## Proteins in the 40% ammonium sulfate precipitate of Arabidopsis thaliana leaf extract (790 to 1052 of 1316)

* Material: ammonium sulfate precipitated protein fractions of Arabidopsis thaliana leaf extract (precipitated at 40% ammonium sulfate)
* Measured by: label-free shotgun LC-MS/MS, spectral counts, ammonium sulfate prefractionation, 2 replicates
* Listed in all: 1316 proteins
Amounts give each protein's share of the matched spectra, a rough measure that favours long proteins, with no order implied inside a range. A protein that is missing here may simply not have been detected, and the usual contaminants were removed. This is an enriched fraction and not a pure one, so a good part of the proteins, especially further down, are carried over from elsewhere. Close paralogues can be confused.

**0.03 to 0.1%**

| gene | accession | protein name | known location |
| --- | --- | --- | --- |
| At1g52730 | Q9SSS7 | AT1G52730 protein |  |
| At2g45300 | P05466 | 3-phosphoshikimate 1-carboxyvinyltransferase, chloroplastic | plastid and chloroplast |
| CHC2 | Q0WLB5 | Clathrin heavy chain 2 | cytoplasmic vesicle membrane and membrane |
| CHLP | Q9CA67 | Geranylgeranyl diphosphate reductase, chloroplastic | plastid and chloroplast |
| CLPP6 | Q9SAA2 | ATP-dependent Clp protease proteolytic subunit 6, chloroplastic | plastid and chloroplast |
| CP12-2 | Q9LZP9 | Calvin cycle protein CP12-2, chloroplastic | plastid and chloroplast |
| OXP1 | Q9FIZ7 | 5-oxoprolinase 1 | cytoplasm |
| RPL10AA | Q8VZB9 | Large ribosomal subunit protein uL1z |  |
| RPN3A | Q9LNU4 | 26S proteasome non-ATPase regulatory subunit 3 homolog A |  |
| SAHH2 | Q9LK36 | Adenosylhomocysteinase 2 |  |
| SBE2.1 | O23647 | 1,4-alpha-glucan-branching enzyme 2-1, chloroplastic/amyloplastic | plastid and chloroplast |
| THRRS | O04630 | Threonine--tRNA ligase, mitochondrial 1 | mitochondrion and cytoplasm |

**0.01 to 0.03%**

| symbol | accession | protein | known location |
| --- | --- | --- | --- |
| AAE5 | Q9FFE6 | Probable acyl-activating enzyme 5, peroxisomal | peroxisome |
| AAO | Q8LPL3 | L-ascorbate oxidase | secreted |
| ABA2 | Q9C826 | Xanthoxin dehydrogenase | cytoplasm |
| ABCE2 | Q8LPJ4 | ABC transporter E family member 2 | membrane |
| ACBP4 | Q9MA55 | Acyl-CoA-binding domain-containing protein 4 | cytoplasm |
| ACLA-1 | Q9SGY2 | ATP-citrate synthase alpha chain protein 1 | cytoplasm and cytosol |
| ACO1 | Q42560 | Aconitate hydratase 1 | cytoplasm and mitochondrion |
| ACO4 | Q06588 | 1-aminocyclopropane-1-carboxylate oxidase 4 |  |
| ACR12 | Q9LZ23 | ACT domain-containing protein ACR12 | plastid and chloroplast |
| ADK1 | O82514 | Adenylate kinase 4 | cytoplasm |
| AIP1-2 | Q9LV35 | Actin-interacting protein 1-2 |  |
| AKR2B | Q29Q26 | Ankyrin repeat domain-containing protein 2B | cytoplasm and nucleus |
| ALDH10A8 | Q9S795 | Aminoaldehyde dehydrogenase ALDH10A8, chloroplastic | cytoplasm and plastid |
| ALPHAC-AD | Q8LPK4 | AP-2 complex subunit alpha-2 | membrane and coated pit |
| ALS | P17597 | Acetolactate synthase, chloroplastic | plastid and chloroplast |
| AMC4/AMC5 | O64517 | Metacaspase-4 | cytoplasm and cytosol |
| AMI1 | Q9FR37 | Amidase 1 | cytoplasm and nucleus |
| AMK2 | A0A1P8B9K9 | Adenosine monophosphate kinase |  |
| APK1 | Q43295 | Adenylyl-sulfate kinase 1, chloroplastic | plastid and chloroplast |
| APR2 | P92981 | 5'-adenylylsulfate reductase 2, chloroplastic | plastid and chloroplast |
| ASA2 | P32069 | Anthranilate synthase alpha subunit 2, chloroplastic | plastid and chloroplast |
| ASN2 | Q9LV77 | Asparagine synthetase [glutamine-hydrolyzing] 2 |  |
| ASP2 | P46645 | Aspartate aminotransferase, cytoplasmic isozyme 1 | cytoplasm |
| At1g01080 | F4HQH8 | RNA-binding (RRM/RBD/RNP motifs) family protein |  |
| At1g01800 | Q94K30 | AT1G01800 protein |  |
| At1g11360 | C0Z2J1 | AT1G11360 protein |  |
| At1g12800 | Q94AJ9 | Nucleic acid-binding, OB-fold-like protein |  |
| At1g21440 | Q501F7 | At1g21440 |  |
| At1g36280 | Q8GUN7 | Adenylosuccinate lyase |  |
| At1g52670 | Q8VZ68 | Is a member of the PF |  |
| At1g60990 | Q681Y3 | Putative transferase At1g60990, chloroplastic | plastid and chloroplast |
| At1g65010 | F4I8B9 | Putative WEB family protein At1g65010, chloroplastic | plastid and chloroplast |
| At1g66130 | Q9C8D3 | NAD(P)-binding Rossmann-fold superfamily protein |  |
| At1g75040 | P28493 | Pathogenesis-related protein 5 | secreted and extracellular space |
| At1g76140 | F4I2A0 | Prolyl oligopeptidase family protein |  |
| At1g78830 | Q9ZVA2 | EP1-like glycoprotein 2 | secreted and cell wall |
| At2g14880 | O82326 | Expressed protein |  |
| At2g21385 | Q94AU3 | Expressed protein |  |
| At2g25910 | F4ITJ6 | 3'-5' exonuclease domain-containing protein / K homology domain-containing protein / KH domain-containing protein |  |
| At2g30695 | Q945Q5 | peptidylprolyl isomerase |  |
| At2g36580 | Q9SJQ0 | Pyruvate kinase |  |
| At2g40290 | Q9SIZ2 | Eukaryotic translation initiation factor 2 subunit alpha homolog |  |
| At2g44920 | O22160 | Thylakoid lumenal 15 kDa protein 1, chloroplastic | plastid and chloroplast |
| At2g45180 | Q42044 | At2g45180 |  |
| At2g47710 | O82240 | Adenine nucleotide alpha hydrolases-like superfamily protein |  |
| At3g11930 | B9DG73 | AT3G11930 protein |  |
| At3g15090 | Q9LK96 | AT3g15090/K15M2_24 |  |
| At3g17770 | Q494P3 | At3g17770 |  |
| At3g19010 | Q9LJ65 | 2-oxoglutarate (2OG) and Fe(II)-dependent oxygenase superfamily protein |  |
| At3g46100 | O82413 | Histidine--tRNA ligase, chloroplastic/mitochondrial | plastid and chloroplast |
| At3g60450 | A0A1I9LN21 | Phosphoglycerate mutase family protein |  |
| At4g01883 | Q1G3L2 | Polyketide cyclase / dehydrase and lipid transport protein |  |
| At4g09670 | Q9SZ83 | Uncharacterized oxidoreductase At4g09670 |  |
| At4g17560 | Q8W463 | Large ribosomal subunit protein bL19cz | plastid and chloroplast |
| At4g28300 | Q8VZR8 | Formin-like protein (DUF1421) |  |
| At4g38810 | Q9T0I9 | Calcium-binding EF-hand family protein |  |
| At5g01650 | A0A1P8B982 | Tautomerase/MIF superfamily protein |  |
| At5g03660 | Q940P0 | AT5g03660/F17C15_80 |  |
| At5g06290 | Q9C5R8 | 2-Cys peroxiredoxin BAS1-like, chloroplastic | plastid and chloroplast |
| At5g11680 | Q9LYG2 | Classical AGP protein |  |
| At5g16810 | Q8GWD0 | Protein kinase superfamily protein |  |
| At5g23250 | Q8LAD2 | Succinate--CoA ligase [ADP-forming] subunit alpha-2, mitochondrial | mitochondrion |
| At5g24490 | Q94K97 | 30S ribosomal protein |  |
| At5g27390 | A0A1P8BEU1 | Tagatose-6-phosphate ketose/aldose isomerase, putative (Mog1/PsbP/DUF1795-like photosystem II reaction center PsbP family protein) |  |
| At5g27410 | F4K4A7 | D-aminoacid aminotransferase-like PLP-dependent enzymes superfamily protein |  |
| At5g48370 | Q9LK77 | At5g48370 |  |
| At5g64430 | Q9FGF3 | At5g64430 |  |
| At5g64460 | Q9FGF0 | Phosphoglycerate mutase-like protein 1 |  |
| ATJ3 | Q94AW8 | Chaperone protein dnaJ 3 | membrane |
| BAM1 | Q9LIR6 | Beta-amylase 1, chloroplastic | plastid and chloroplast |
| BCAT3 | Q9M401 | Branched-chain-amino-acid aminotransferase 3, chloroplastic | plastid and chloroplast |
| BCCP1 | Q42533 | Biotin carboxyl carrier protein of acetyl-CoA carboxylase 1, chloroplastic | plastid and chloroplast |
| BGAL2 | A0A1I9LM56 | Beta-galactosidase |  |
| BGLU42 | Q9FIW4 | Beta-glucosidase 42 |  |
| BIP1 | Q9LKR3 | Heat shock 70 kDa protein BIP1 | endoplasmic reticulum and nucleus |
| CAD7 | Q02971 | Cinnamyl alcohol dehydrogenase 7 |  |
| clpP1 | P56772 | Chloroplastic ATP-dependent Clp protease proteolytic subunit 1 | plastid and chloroplast |
| COR47 | P31168 | Dehydrin COR47 |  |
| CP29A | Q43349 | 29 kDa ribonucleoprotein, chloroplastic | plastid and chloroplast |
| CP31A | Q04836 | 31 kDa ribonucleoprotein, chloroplastic | plastid and chloroplast |
| CP31B | Q9FGS0 | RNA-binding protein CP31B, chloroplastic | plastid and chloroplast |
| CPFTSY | O80842 | Cell division protein FtsY homolog, chloroplastic | plastid and chloroplast |
| CSN5A | Q8LAZ7 | COP9 signalosome complex subunit 5a | cytoplasm and nucleus |
| CXE12 | Q9SMN0 | Probable carboxylesterase 12 |  |
| CYP18-4 | Q42406 | Peptidyl-prolyl cis-trans isomerase CYP18-4 | cytoplasm |
| CYS4 | Q84WT8 | Cysteine proteinase inhibitor 4 | secreted |
| CYS6 | Q8H0X6 | Cysteine proteinase inhibitor 6 | secreted |
| CYT1 | O22287 | Mannose-1-phosphate guanylyltransferase 1 | cytoplasm and nucleus |
| DAPB3 | Q9FJ82 | Dihydrodipicolinate reductase-like protein CRR1, chloroplastic | plastid and chloroplast |
| DCD | F4HYF3 | Bifunctional D-cysteine desulfhydrase/1-aminocyclopropane-1-carboxylate deaminase, mitochondrial | mitochondrion |
| DSK2B | Q9SII8 | Ubiquitin domain-containing protein DSK2b | nucleus and cytoplasm |
| E1-BETA-2 | O64688 | Pyruvate dehydrogenase E1 component subunit beta-3, chloroplastic | plastid and chloroplast |
| EIF3G1 | F4J6A1 | Eukaryotic translation initiation factor 3 subunit G |  |
| ELF5A-2 | Q93VP3 | Eukaryotic translation initiation factor 5A-2 | cytoplasm and nucleus |
| EMB1027 | O23247 | Arginine--tRNA ligase, chloroplastic/mitochondrial | plastid and chloroplast |
| emb1138 | F4K180 | DEAD box RNA helicase (RH3) |  |
| ENODL2 | Q9T076 | Early nodulin-like protein 2 | cell membrane |
| F13I12.120 | Q9SD66 | Thylakoid soluble phosphoprotein |  |
| F13M7.16 | Q9MAT3 | F13M7.16 protein |  |
| F18E5.200 | O65423 | AT4g21580/F18E5_200 |  |
| F5K20_290 | Q9M328 | AT3G53990 protein |  |
| FAP1 | Q9M1X2 | Fatty-acid-binding protein 1 | plastid and chloroplast |
| FER3 | Q9LYN2 | Ferritin-3, chloroplastic | plastid and chloroplast |
| FER4 | Q9S756 | Ferritin-4, chloroplastic | plastid and chloroplast |
| FKBP16-1 | Q944B0 | Peptidyl-prolyl cis-trans isomerase FKBP16-1, chloroplastic | plastid and chloroplast |
| FKBP16-4 | Q9SR70 | Peptidyl-prolyl cis-trans isomerase FKBP16-4, chloroplastic | plastid and chloroplast |
| FLA8 | O22126 | Fasciclin-like arabinogalactan protein 8 | cell membrane |
| FLK | Q9SR13 | Flowering locus K homology domain | nucleus and cytoplasm |
| FOLD2 | Q9LHH7 | Bifunctional protein FolD 2 |  |
| FTRC | Q9SJ89 | Ferredoxin-thioredoxin reductase catalytic chain, chloroplastic | plastid and chloroplast |
| G6PD1 | Q43727 | Glucose-6-phosphate 1-dehydrogenase 1, chloroplastic | plastid and chloroplast |
| G6PD5 | Q9LK23 | Glucose-6-phosphate 1-dehydrogenase 5, cytoplasmic | cytoplasm and cytosol |
| G6PD6 | Q9FJI5 | Glucose-6-phosphate 1-dehydrogenase 6, cytoplasmic | cytoplasm and cytosol |
| GATB | Q9FV81 | Glutamyl-tRNA(Gln) amidotransferase subunit B, chloroplastic/mitochondrial | mitochondrion and plastid |
| GC1 | Q9SJU9 | Epimerase family protein SDR39U1 homolog, chloroplastic | plastid and chloroplast |
| GDH3 | Q9LQL0 | Glycine cleavage system H protein 3, mitochondrial | mitochondrion |
| GDI1 | Q96254 | Guanosine nucleotide diphosphate dissociation inhibitor 1 |  |
| GDI2 | O24653 | Guanosine nucleotide diphosphate dissociation inhibitor 2 |  |
| GDPDL1 | Q7Y208 | Glycerophosphodiester phosphodiesterase GDPDL1 | cell membrane |
| GGH2 | O65355 | Gamma-glutamyl hydrolase 2 | vacuole and secreted |
| GH3.15 | Q8GZ29 | Indole-3-acetic acid-amido synthetase GH3.15 |  |
| GLX2-4 | Q8LDW8 | Probable hydroxyacylglutathione hydrolase 2, chloroplastic | plastid and chloroplast |
| GRXC2 | Q9FNE2 | Glutaredoxin-C2 | cytoplasm |
| GRXS14 | Q84Y95 | Monothiol glutaredoxin-S14, chloroplastic | plastid and chloroplast |
| GRXS16 | Q8H7F6 | Bifunctional monothiol glutaredoxin-S16, chloroplastic | plastid and chloroplast |
| GSA1 | P42799 | Glutamate-1-semialdehyde 2,1-aminomutase 1, chloroplastic | plastid and chloroplast |
| GSH2 | P46416 | Glutathione synthetase, chloroplastic | plastid and chloroplast |
| GSTT1 | Q9ZRT5 | Glutathione S-transferase T1 | nucleus and peroxisome |
| HGL1 | A0A1I9LTS6 | Heteroglycan glucosidase 1 |  |
| HISN1A | Q9S762 | ATP phosphoribosyltransferase 1, chloroplastic | plastid and chloroplast |
| HPD | P93836 | 4-hydroxyphenylpyruvate dioxygenase | cytoplasm |
| HS1 | Q9LUV2 | Stress-response A/B barrel domain-containing protein HS1 |  |
| IGPS | P49572 | Indole-3-glycerol phosphate synthase, chloroplastic | plastid and chloroplast |
| IMD3 | A0A1P8AUM8 | 3-isopropylmalate dehydrogenase |  |
| IPP2 | Q42553 | Isopentenyl-diphosphate Delta-isomerase II, chloroplastic | plastid and chloroplast |
| ISPD | P69834 | 2-C-methyl-D-erythritol 4-phosphate cytidylyltransferase, chloroplastic | plastid and chloroplast |
| KAT5 | Q570C8 | 3-ketoacyl-CoA thiolase 5, peroxisomal | peroxisome |
| KRATOS | A0A1I9LMI7 | Transmembrane protein |  |
| LAP1 | P30184 | Leucine aminopeptidase 1 | cytoplasm |
| LEA14 | O03983 | Probable desiccation-related protein LEA14 |  |
| LESV | Q5EAH9 | Protein LIKE EARLY STARVATION, chloroplastic | plastid and chloroplast |
| LHCA3 | Q9SY97 | Photosystem I chlorophyll a/b-binding protein 3-1, chloroplastic | plastid and chloroplast |
| LHCB1.1/LHCB1.2 | P0CJ48 | Chlorophyll a-b binding protein 2, chloroplastic | plastid and chloroplast |
| LIR1 | Q96500 | Light-regulated protein 1, chloroplastic | plastid and chloroplast |
| LQY1 | Q8GSJ6 | Protein disulfide-isomerase LQY1, chloroplastic | plastid and chloroplast |
| LTP1 | Q42589 | Non-specific lipid-transfer protein 1 | secreted and cell wall |
| MAH20.13 | Q9FNN1 | Pyruvate kinase |  |
| MBK5.16 | Q9FFP6 | Pyruvate kinase |  |
| MCL19.12 | F4KG14 | Guanylate-binding family protein |  |
| MDB19.5 | Q94JY3 | Alpha/beta-Hydrolases superfamily protein |  |
| METK3 | Q9SJL8 | S-adenosylmethionine synthase 3 | cytoplasm |
| MLP423 | Q93VR4 | MLP-like protein 423 |  |
| MRI1.6 | F4KC30 | BNR/Asp-box repeat family protein |  |
| MSI4 | O22607 | WD-40 repeat-containing protein MSI4 | nucleus |
| NAD-ME2 | Q8L7K9 | NAD-dependent malic enzyme 2, mitochondrial | mitochondrion |
| NAPRT2/NAPRT1 | Q84WV8 | Nicotinate phosphoribosyltransferase 2 |  |
| NCA1 | Q9M2V1 | Protein NCA1 | cytoplasm and nucleus |
| NLP3 | Q8RUF8 | Omega-amidase, chloroplastic | plastid and chloroplast |
| NTF2B | Q9C7F5 | Nuclear transport factor 2B | cytoplasm and nucleus |
| NUDT20 | Q8VXZ0 | Nudix hydrolase 20, chloroplastic | plastid and chloroplast |
| NUDT23 | P93740 | Nudix hydrolase 23, chloroplastic | plastid and chloroplast |
| OEP161 | Q9ZV24 | Outer envelope pore protein 16-1, chloroplastic | plastid and chloroplast |
| OPR3 | Q9FUP0 | 12-oxophytodienoate reductase 3 | peroxisome |
| ORP3C | Q93Y40 | Oxysterol-binding protein-related protein 3C |  |
| OVA5 | Q9LJE2 | Lysine--tRNA ligase, chloroplastic/mitochondrial | plastid and chloroplast |
| PAA2 | O81147 | Proteasome subunit alpha type-6-B | cytoplasm and nucleus |
| PAF1 | P34066 | Proteasome subunit alpha type-1-A | cytoplasm and nucleus |
| PAG1 | A0A1P8AX55 | Proteasome endopeptidase complex |  |
| PBA1 | Q8LD27 | Proteasome subunit beta type-6 | cytoplasm and nucleus |
| PBB2 | Q7DLS1 | Proteasome subunit beta type-7-B | cytoplasm and nucleus |
| PBD1/PBD2 | O23714 | Proteasome subunit beta type-2-A | cytoplasm and nucleus |
| PBF1 | P42742 | Proteasome subunit beta type-1 | cytoplasm and nucleus |
| PDS | Q07356 | 15-cis-phytoene desaturase, chloroplastic/chromoplastic | plastid and chloroplast |
| petB | P56773 | Cytochrome b6 | plastid and chloroplast |
| PFD3 | P57741 | Prefoldin subunit 3 | cytoplasm and nucleus |
| PGM1 | O04499 | 2,3-bisphosphoglycerate-independent phosphoglycerate mutase 1 | cytoplasm |
| PHOS34 | Q8L4N1 | Universal stress protein PHOS34 | plastid and chloroplast |
| PKP3 | Q93Z53 | Plastidial pyruvate kinase 3, chloroplastic | plastid and chloroplast |
| PMI1 | Q9C8E6 | Protein PLASTID MOVEMENT IMPAIRED 1 | cytoplasm |
| PP5 | A0A1P8AY87 | Serine/threonine-protein phosphatase 5 |  |
| PPD1 | O23403 | PsbP domain-containing protein 1, chloroplastic | plastid and chloroplast |
| PPD3 | Q9S720 | PsbP domain-containing protein 3, chloroplastic | plastid and chloroplast |
| PSA3 | Q9M3C6 | Photosystem I assembly factor PSA3, chloroplastic | plastid and chloroplast |
| PSRP5 | Q9LER7 | Large ribosomal subunit protein cL37 | plastid and chloroplast |
| PTEN2A | Q9LT75 | Phosphatidylinositol 3,4,5-trisphosphate 3-phosphatase and protein-tyrosine-phosphatase PTEN2A |  |
| PUX4 | Q8RWU7 | Plant UBX domain-containing protein 4 |  |
| PUX8 | F4JPR7 | Plant UBX domain-containing protein 8 |  |
| PYD1 | Q9LVI9 | Dihydropyrimidine dehydrogenase (NADP(+)), chloroplastic | plastid and chloroplast |
| RANBP1A | Q9LMK7 | Ran-binding protein 1 homolog a | nucleus and nuclear pore complex |
| RBG2 | Q9SVM8 | Glycine-rich RNA-binding protein 2, mitochondrial | mitochondrion and secreted |
| RDH2 | A0A1P8AU81 | Rhodanese homologue 2 |  |
| RGP5 | Q9FFD2 | Probable UDP-arabinopyranose mutase 5 | cytoplasm and cytosol |
| ROQH | Q8GYZ0 | At4g31530 |  |
| RPL13AA | Q9SFU1 | Large ribosomal subunit protein uL13z |  |
| RPL17 | Q9M385 | Large ribosomal subunit protein bL17c | plastid and chloroplast |
| RPL18 | Q9SX68 | Large ribosomal subunit protein uL18c | plastid and chloroplast |
| RPL35A | Q9SF53 | Large ribosomal subunit protein uL29z |  |
| RPL35AB | Q9FZH0 | Large ribosomal subunit protein eL33z |  |
| RPL35B/RPL35A | O80626 | Large ribosomal subunit protein uL29y |  |
| RPL36C | Q9LZ57 | Large ribosomal subunit protein eL36x |  |
| RPL6A | Q9FZ76 | Large ribosomal subunit protein eL6z |  |
| RPL8C | Q42064 | Large ribosomal subunit protein uL2x |  |
| RPN6 | Q9LP45 | 26S proteasome non-ATPase regulatory subunit 11 homolog |  |
| RPN8A | O24412 | 26S proteasome non-ATPase regulatory subunit 7 homolog A |  |
| RPP3B | Q9LVC9 | Large ribosomal subunit protein P3y |  |
| RPS10C/RPS10A | Q9LTF2 | Small ribosomal subunit protein eS10x | cytoplasm |
| RPS11A/RPS11C | P16181 | Small ribosomal subunit protein uS17z | cytoplasm |
| RPS13 | P42732 | Small ribosomal subunit protein uS13c | plastid and chloroplast |
| RPS13A | P59223 | Small ribosomal subunit protein uS15z |  |
| RPS14B | Q9CAX6 | Small ribosomal subunit protein uS11y | cytoplasm |
| RPS17D | Q9LZ17 | Small ribosomal subunit protein eS17w |  |
| RPS20A/RPS20B | P49200 | Small ribosomal subunit protein uS10z/uS10x |  |
| rps8 | P56801 | Small ribosomal subunit protein uS8c | plastid and chloroplast |
| RPT1A | Q9SSB5 | 26S proteasome regulatory subunit 7 homolog A | cytoplasm and nucleus |
| RPT5A | Q9SEI2 | 26S proteasome regulatory subunit 6A homolog A | cytoplasm and nucleus |
| RUB2/RUB1 | Q8RUC6 | Ubiquitin-NEDD8-like protein RUB2 | cytoplasm and nucleus |
| SBP1 | O23264 | Selenium-binding protein 1 |  |
| SKL2 | O82290 | Probable inactive shikimate kinase like 2, chloroplastic | plastid and chloroplast |
| SNAT2 | Q9C666 | GCN5-related N-acetyltransferase 1, chloroplastic | plastid and chloroplast |
| SOT16 | Q9C9D0 | Cytosolic sulfotransferase 16 | cytoplasm |
| SOT18 | Q9C9C9 | Cytosolic sulfotransferase 18 | cytoplasm |
| SPS2 | Q76FS5 | Solanesyl diphosphate synthase 2, chloroplastic | plastid and chloroplast |
| SSU2 | Q9ZW84 | 3-isopropylmalate dehydratase small subunit 2 | plastid and chloroplast |
| STR4 | Q9M158 | Rhodanese-like domain-containing protein 4, chloroplastic | plastid and chloroplast |
| SYNO | O48593 | Asparagine--tRNA ligase, chloroplastic/mitochondrial | plastid and chloroplast |
| T12E18_90 | Q9M2U7 | AT3g54400/T12E18_90 |  |
| T8P19.230 | Q9SMM7 | HXXXD-type acyl-transferase family protein |  |
| TAPX | A0A1P8APU0 | L-ascorbate peroxidase |  |
| TAT | Q9LVY1 | Tyrosine aminotransferase |  |
| TCTP1 | P31265 | Translationally-controlled tumor protein 1 | cytoplasm and cytosol |
| TIC40 | Q9FMD5 | Protein TIC 40, chloroplastic | plastid and chloroplast |
| TIF3B1 | Q9C5Z1 | Eukaryotic translation initiation factor 3 subunit B | cytoplasm |
| TIF3F1 | O04202 | Eukaryotic translation initiation factor 3 subunit F | cytoplasm |
| TOPTELOMERE.1 | F4K7W4 | Retinal-binding protein |  |
| TRX5 | Q39241 | Thioredoxin H5 | cytoplasm |
| TSA1 | F4ICX9 | TSK-associating protein 1 | endoplasmic reticulum and nucleus |
| TSBtype2 | Q9FFW8 | Tryptophan synthase beta chain |  |
| TTL | Q9LVM5 | Uric acid degradation bifunctional protein TTL | cell membrane and peroxisome |
| UAH | Q8VXY9 | Ureidoglycolate hydrolase | endoplasmic reticulum |
| UBA2C | Q9LKA4 | UBP1-associated protein 2C | nucleus |
| UCH2 | O04482 | Ubiquitin carboxyl-terminal hydrolase 2 | nucleus and cytoplasm |
| UGE1 | Q42605 | Bifunctional UDP-glucose 4-epimerase and UDP-xylose 4-epimerase 1 | cytoplasm |
| UGT72B3 | Q9LNI1 | UDP-glycosyltransferase 72B3 |  |
| UGT74B1 | O48676 | UDP-glycosyltransferase 74B1 |  |
| UGT75B1 | Q9LR44 | UDP-glycosyltransferase 75B1 | cytoplasm and perinuclear region |
| UGT88A1 | Q9LK73 | UDP-glycosyltransferase 88A1 |  |
| UGT89C1 | Q9LNE6 | Flavonol 7-O-rhamnosyltransferase |  |
| WEB1 | O48724 | Protein WEAK CHLOROPLAST MOVEMENT UNDER BLUE LIGHT 1 | cytoplasm |
| WHY1 | Q9M9S3 | Single-stranded DNA-binding protein WHY1, chloroplastic | plastid and chloroplast |
| XDH1 | Q8GUQ8 | Xanthine dehydrogenase 1 |  |
| XK1 | Q8L794 | D-ribulose kinase | plastid and chloroplast |